Human frontal cortex extracts after removal of protein aggregates with the CAP1 probe [1-256 of 1538]

Homogenised post-mortem frontal cortex from donors with TDP-43-type or SOD1-linked motor neuron disease and from neurologically normal controls was incubated with beads carrying CAP1. CAP1 is a probe that binds protein aggregates whatever protein they are made of. This is the supernatant left after the bead-bound aggregates were removed, with all donors combined, so it represents the soluble, non-captured portion of the extract.

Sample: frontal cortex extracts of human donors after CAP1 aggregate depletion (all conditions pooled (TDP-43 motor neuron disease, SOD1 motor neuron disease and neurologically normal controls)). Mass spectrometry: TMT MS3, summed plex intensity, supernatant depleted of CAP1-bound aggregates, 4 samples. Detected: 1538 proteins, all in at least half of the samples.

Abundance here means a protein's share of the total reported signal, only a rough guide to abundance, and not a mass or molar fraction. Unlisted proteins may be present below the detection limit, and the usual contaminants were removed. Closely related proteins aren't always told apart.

gene,name,abundance (%)
GAPDH,Glyceraldehyde-3-phosphate dehydrogenase,4
GFAP,Glial fibrillary acidic protein,2.7
MBP,Myelin basic protein,2.4
DPYSL2,Dihydropyrimidinase-related protein 2,2.2
ALDOA,Fructose-bisphosphate aldolase A,1.8
ENO1,Alpha-enolase,1.7
ACTB/ACTG1,"Actin, cytoplasmic 1",1.6
SPTAN1,"Spectrin alpha chain, non-erythrocytic 1",1.4
PEBP1,Phosphatidylethanolamine-binding protein 1,1.2
TPI1,Triosephosphate isomerase,1.1
MDH2,"Malate dehydrogenase, mitochondrial",1
ALB,Albumin,0.99
HSPA8,Heat shock cognate 71 kDa protein,0.96
PLP1,Myelin proteolipid protein,0.93
TMSB4X,Thymosin beta-4,0.91
BASP1,Brain acid soluble protein 1,0.86
ENO2,Gamma-enolase,0.85
TUBA4A,Tubulin alpha-4A chain,0.83
SPTBN1,"Spectrin beta chain, non-erythrocytic 1",0.81
SOD1,Superoxide dismutase [Cu-Zn],0.71
FTH1,Ferritin heavy chain,0.7
YWHAZ,14-3-3 protein zeta/delta,0.61
CLTC,Clathrin heavy chain 1,0.57
ACO2,"Aconitate hydratase, mitochondrial",0.56
LDHB,L-lactate dehydrogenase B chain,0.56
MAPT,Microtubule-associated protein tau,0.54
PKM,Pyruvate kinase PKM,0.54
PPIA,Peptidyl-prolyl cis-trans isomerase A,0.53
CALM3/CALM2/CALM1,Calmodulin-3,0.52
PGK1,Phosphoglycerate kinase 1,0.51
MDH1,"Malate dehydrogenase, cytoplasmic",0.51
CKB,Creatine kinase B-type,0.5
H2BC21/H2BC3/H2BC17/…,Histone H2B type 2-E,0.46
HSP90AA1,Heat shock protein HSP 90-alpha,0.44
GOT2,"Aspartate aminotransferase, mitochondrial",0.42
UCHL1,Ubiquitin carboxyl-terminal hydrolase isozyme L1,0.42
ATP1A1,Sodium/potassium-transporting ATPase subunit alpha-1,0.41
CNP,"2',3'-cyclic-nucleotide 3'-phosphodiesterase",0.39
GAP43,Neuromodulin,0.39
PRDX1,Peroxiredoxin-1,0.39
TUBB2A,Tubulin beta-2A chain,0.39
PRDX2,Peroxiredoxin-2,0.38
STXBP1,Syntaxin-binding protein 1,0.37
ALDOC,Fructose-bisphosphate aldolase C,0.34
CFL1,Cofilin-1,0.32
GDI1,Rab GDP dissociation inhibitor alpha,0.31
LDHA,L-lactate dehydrogenase A chain,0.31
ATP5F1B,"ATP synthase F(1) complex subunit beta, mitochondrial",0.31
SYN1,Synapsin-1,0.3
VCAN,Versican core protein,0.29
DDAH1,"N(G),N(G)-dimethylarginine dimethylaminohydrolase 1",0.29
PARK7,Parkinson disease protein 7,0.28
TPPP,Tubulin polymerization-promoting protein,0.28
GNAO1,Guanine nucleotide-binding protein G(o) subunit alpha,0.27
GPI,Glucose-6-phosphate isomerase,0.27
ATP1A3,Sodium/potassium-transporting ATPase subunit alpha-3,0.26
CKMT1A,"Creatine kinase U-type, mitochondrial",0.26
GOT1,"Aspartate aminotransferase, cytoplasmic",0.25
MAP2,Microtubule-associated protein 2,0.25
GLUD1/GLUD2,"Glutamate dehydrogenase 1, mitochondrial",0.25
CS,"Citrate synthase, mitochondrial",0.25
PACSIN1,Protein kinase C and casein kinase substrate in neurons protein 1,0.24
ATP1B1,Sodium/potassium-transporting ATPase subunit beta-1,0.23
LGALS1,Galectin-1,0.23
SOD2,"Superoxide dismutase [Mn], mitochondrial",0.23
VSNL1,Visinin-like protein 1,0.22
STMN1,Stathmin,0.22
UGGT2,UDP-glucose:glycoprotein glucosyltransferase 2,0.22
HSPD1,"60 kDa heat shock protein, mitochondrial",0.22
PGAM1,Phosphoglycerate mutase 1,0.21
TUBB4B,Tubulin beta-4B chain,0.21
CNTN1,Contactin-1,0.21
NCAM1,Neural cell adhesion molecule 1,0.21
ANXA6,Annexin A6,0.19
YWHAE,14-3-3 protein epsilon,0.19
GNB1,Guanine nucleotide-binding protein G(I)/G(S)/G(T) subunit beta-1,0.19
DBI,Acyl-CoA-binding protein,0.19
S100B,Protein S100-B,0.18
PRDX5,"Peroxiredoxin-5, mitochondrial",0.18
SEPTIN7,Septin-7,0.17
PRDX6,Peroxiredoxin-6,0.17
TPM4,Tropomyosin alpha-4 chain,0.16
MAP1B,Microtubule-associated protein 1B,0.16
SYT1,Synaptotagmin-1,0.16
TKT,Transketolase,0.16
NEFM,Neurofilament medium polypeptide,0.16
ALDH2,"Aldehyde dehydrogenase, mitochondrial",0.16
SERPINA1,Alpha-1-antitrypsin,0.16
HSPE1,"10 kDa heat shock protein, mitochondrial",0.15
HSPA1B/HSPA1A,Heat shock 70 kDa protein 1B,0.15
ACTN4,Alpha-actinin-4,0.15
STX1B,Syntaxin-1B,0.15
ALDH6A1,"Methylmalonate-semialdehyde/malonate-semialdehyde dehydrogenase [acylating], mitochondrial",0.15
NEFL,Neurofilament light polypeptide,0.15
GLUL,Glutamine synthetase,0.15
HP/HPR,Haptoglobin,0.14
HK1,Hexokinase-1,0.14
ACTC1/ACTG2/ACTA1/…,"Actin, alpha cardiac muscle 1",0.14
PTPRZ1,Receptor-type tyrosine-protein phosphatase zeta,0.14
BIN1,Myc box-dependent-interacting protein 1,0.14
THY1,Thy-1 membrane glycoprotein,0.14
CBR1,Carbonyl reductase [NADPH] 1,0.14
GSN,Gelsolin,0.13
FTL,Ferritin light chain,0.13
IGHG1,Immunoglobulin gamma-1 heavy chain,0.13
CA1,Carbonic anhydrase 1,0.13
CA2,Carbonic anhydrase 2,0.13
SH3GL2,Endophilin-A1,0.13
ATP6V1A,V-type proton ATPase catalytic subunit A,0.13
SNCA,Alpha-synuclein,0.13
GSTP1,Glutathione S-transferase P,0.12
HBD,Hemoglobin subunit delta,0.12
UBA52/RPS27A/UBB/…,Ubiquitin-ribosomal protein eL40 fusion protein,0.12
TNR,Tenascin-R,0.12
NME1,Nucleoside diphosphate kinase A,0.12
AP2B1,AP-2 complex subunit beta,0.12
GDA,Guanine deaminase,0.11
FSCN1,Fascin,0.11
STIP1,Stress-induced-phosphoprotein 1,0.11
CRMP1,Dihydropyrimidinase-related protein 1,0.11
HSPA9,"Stress-70 protein, mitochondrial",0.11
SEPTIN11,Septin-11,0.1
MAPK1,Mitogen-activated protein kinase 1,0.1
TF,Serotransferrin,0.098
FH,"Fumarate hydratase, mitochondrial",0.097
H2AX/H2AC21/H2AC1,Histone H2AX,0.097
GLO1,Lactoylglutathione lyase,0.097
QDPR,Dihydropteridine reductase,0.097
PCMT1,Protein-L-isoaspartate(D-aspartate) O-methyltransferase,0.096
EZR,Ezrin,0.096
TXN,Thioredoxin,0.095
CALR,Calreticulin,0.094
SNCG,Gamma-synuclein,0.092
SNAP91,Clathrin coat assembly protein AP180,0.092
IDH2,"Isocitrate dehydrogenase [NADP], mitochondrial",0.09
CTSD,Cathepsin D,0.09
ANXA5,Annexin A5,0.09
PLEC,Plectin,0.089
OMG,Oligodendrocyte-myelin glycoprotein,0.088
ABAT,"4-aminobutyrate aminotransferase, mitochondrial",0.088
ALDH5A1,"Succinate-semialdehyde dehydrogenase, mitochondrial",0.088
H2AC14/H2AC12/H2AC6/…,Histone H2A type 1-J,0.088
TALDO1,Transaldolase,0.087
HSP90AB1,Heat shock protein HSP 90-beta,0.086
YWHAG,14-3-3 protein gamma,0.086
VIM,Vimentin,0.085
MARCKS,Myristoylated alanine-rich C-kinase substrate,0.084
ATP1A2,Sodium/potassium-transporting ATPase subunit alpha-2,0.083
CNDP2,Cytosolic non-specific dipeptidase,0.083
SNCB,Beta-synuclein,0.082
HSPA4,Heat shock 70 kDa protein 4,0.081
CRYAB,Alpha-crystallin B chain,0.081
UBA1,Ubiquitin-like modifier-activating enzyme 1,0.08
PPP3CA,Protein phosphatase 3 catalytic subunit alpha,0.08
SRI,Sorcin,0.08
PSAT1,Phosphoserine aminotransferase,0.078
ANK2,Ankyrin-2,0.078
ALDH7A1,Alpha-aminoadipic semialdehyde dehydrogenase,0.076
NPEPPS,Puromycin-sensitive aminopeptidase,0.075
STX1A,Syntaxin-1A,0.074
TAGLN3,Transgelin-3,0.073
MAP1A,Microtubule-associated protein 1A,0.073
GPM6A,Neuronal membrane glycoprotein M6-a,0.072
NFASC,Neurofascin,0.072
DPYSL3,Dihydropyrimidinase-related protein 3,0.072
TPPP3,Tubulin polymerization-promoting protein family member 3,0.071
NDRG2,Protein NDRG2,0.071
PFN1,Profilin-1,0.071
NRCAM,Neuronal cell adhesion molecule,0.07
SIRPA,Tyrosine-protein phosphatase non-receptor type substrate 1,0.068
HSP90B1,Endoplasmin,0.067
PYGB,"Glycogen phosphorylase, brain form",0.067
SCRN1,Secernin-1,0.067
ATP5F1A,"ATP synthase F(1) complex subunit alpha, mitochondrial",0.066
OXCT1,"Succinyl-CoA:3-ketoacid coenzyme A transferase 1, mitochondrial",0.066
UBE2N/UBE2NL,Ubiquitin-conjugating enzyme E2 N,0.066
HSPA2,Heat shock-related 70 kDa protein 2,0.065
SYN2,Synapsin-2,0.065
HPRT1,Hypoxanthine-guanine phosphoribosyltransferase,0.064
AMPH,Amphiphysin,0.064
AQP4,Aquaporin-4,0.064
SLC1A2,Excitatory amino acid transporter 2,0.063
ATP6V1B2,"V-type proton ATPase subunit B, brain isoform",0.062
CCT5,T-complex protein 1 subunit epsilon,0.062
PRNP,Major prion protein,0.062
H1-4,Histone H1.4,0.062
VCP,Transitional endoplasmic reticulum ATPase,0.062
CSRP1,Cysteine and glycine-rich protein 1,0.061
ACAT1,"Acetyl-CoA acetyltransferase, mitochondrial",0.06
PPP3R1,Calcineurin subunit B type 1,0.06
NME2/NME2P1,Nucleoside diphosphate kinase B,0.06
PDIA3,Protein disulfide-isomerase A3,0.059
GSTM2,Glutathione S-transferase Mu 2,0.059
MIF,Macrophage migration inhibitory factor,0.058
DLD,"Dihydrolipoyl dehydrogenase, mitochondrial",0.058
HINT1,Adenosine 5'-monophosphoramidase HINT1,0.057
SEPTIN3,Neuronal-specific septin-3,0.057
HSPA5,Endoplasmic reticulum chaperone BiP,0.057
ECHS1,"Enoyl-CoA hydratase, mitochondrial",0.057
ESD,S-formylglutathione hydrolase,0.056
CLTA,Clathrin light chain A,0.056
ACTN1,Alpha-actinin-1,0.056
AP2A1,AP-2 complex subunit alpha-1,0.056
PEA15,Astrocytic phosphoprotein PEA-15,0.055
HAPLN2,Hyaluronan and proteoglycan link protein 2,0.055
MAPRE3,Microtubule-associated protein RP/EB family member 3,0.055
SEPTIN2,Septin-2,0.054
H4C1,Histone H4,0.054
SEPTIN5,Septin-5,0.054
EEF1A2,Elongation factor 1-alpha 2,0.054
SYP,Synaptophysin,0.053
HPCAL1/HPCA,Hippocalcin-like protein 1,0.053
PALM,Paralemmin-1,0.052
ST13/ST13P4/ST13P5,Hsc70-interacting protein,0.052
PGD,"6-phosphogluconate dehydrogenase, decarboxylating",0.052
PSAP,Prosaposin,0.052
HSPH1,Heat shock protein 105 kDa,0.051
NAPB,Beta-soluble NSF attachment protein,0.051
CDC42,Cell division control protein 42 homolog,0.05
FGB,Fibrinogen beta chain,0.05
TPM1,Tropomyosin alpha-1 chain,0.049
FGA,Fibrinogen alpha chain,0.049
RHOA/RHOC,Transforming protein RhoA,0.049
DPYSL5,Dihydropyrimidinase-related protein 5,0.049
LSAMP,Limbic system-associated membrane protein,0.049
CSTB,Cystatin-B,0.049
ATP5IF1,"ATPase inhibitor, mitochondrial",0.048
TMOD2,Tropomodulin-2,0.048
PRDX3,"Thioredoxin-dependent peroxide reductase, mitochondrial",0.048
ADD2,Beta-adducin,0.048
BCAN,Brevican core protein,0.047
MAG,Myelin-associated glycoprotein,0.046
P4HB,Protein disulfide-isomerase,0.046
OPCML,Opioid-binding protein/cell adhesion molecule,0.046
GSTO1,Glutathione S-transferase omega-1,0.045
RAB1A,Ras-related protein Rab-1A,0.045
SNAP25,Synaptosomal-associated protein 25,0.045
CEND1,Cell cycle exit and neuronal differentiation protein 1,0.045
ATP6V1E1/ATP6V1E2,V-type proton ATPase subunit E 1,0.044
S100A1,Protein S100-A1,0.044
NCL,Nucleolin,0.043
PGM1,Phosphoglucomutase-1,0.043
PFKM,"ATP-dependent 6-phosphofructokinase, muscle type",0.043
AK1,Adenylate kinase isoenzyme 1,0.043
PAK1,Serine/threonine-protein kinase PAK 1,0.043
MYH10,Myosin-10,0.042
CADM3,Cell adhesion molecule 3,0.042
ATP6V1C1,V-type proton ATPase subunit C 1,0.042
SKP1,S-phase kinase-associated protein 1,0.041
ATP2B1,Plasma membrane calcium-transporting ATPase 1,0.041
TUBB4A,Tubulin beta-4A chain,0.041
HAGH,"Hydroxyacylglutathione hydrolase, mitochondrial",0.04
DNM1,Dynamin-1,0.04
MAP6,Microtubule-associated protein 6,0.039
IGSF8,Immunoglobulin superfamily member 8,0.039
CRYM,Ketimine reductase mu-crystallin,0.039

The ranking closely resembles that of an unfractionated brain extract. Hemoglobin from retained blood comes first, followed by abundant glycolytic enzymes, glial and myelin proteins (GFAP, MBP, PLP1) and neuronal proteins such as gamma-enolase, tau and synapsin-1. Superoxide dismutase 1, the protein mutated in SOD1-linked disease, ranks high, consistent with its normally high abundance in brain.